## Danio rerio Integrator complex subunit 11 (cpsf3l)

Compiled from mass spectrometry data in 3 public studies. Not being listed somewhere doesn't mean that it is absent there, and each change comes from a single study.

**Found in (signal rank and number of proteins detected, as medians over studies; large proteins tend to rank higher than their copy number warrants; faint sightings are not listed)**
larval trunk — #3400 of 6800 (1 study)
PAC2 cells — #3400 of 6400 (1 study)
larva — #4100 of 6000 (1 study)